== Nitrate reductase beta chain (narH), Bacillus subtilis ==

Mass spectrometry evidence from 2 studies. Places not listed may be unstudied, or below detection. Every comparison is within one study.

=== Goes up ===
  transition phase vs late exponential phase, wild type, in Bacillus subtilis 168 cells grown in LB: quantified only in WT transition (n=4)

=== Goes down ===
  20 h vs 8 h of biofilm growth, in pellicle biofilm of Bacillus subtilis NCIB 3610: quantified only in 8 h (n=3)
  32 h vs 8 h of biofilm growth, in pellicle biofilm of Bacillus subtilis NCIB 3610: quantified only in 8 h (n=3)